# Rattus norvegicus Eml5 – Echinoderm microtubule-associated protein-like 5

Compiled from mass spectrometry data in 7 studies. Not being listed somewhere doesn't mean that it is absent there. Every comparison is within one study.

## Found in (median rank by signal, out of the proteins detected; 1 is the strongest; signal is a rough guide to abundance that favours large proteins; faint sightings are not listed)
lateral septum	#1600 of 3800 (1 study)
INS-1 832/13 cells	#1500 of 3200 (1 study)
PC12 cells	#1300 of 1900 (1 study)
frontal cortex	#3900 of 6700 (1 study)
hippocampus	#4900 of 8000 (3 studies, 3000 to 4900)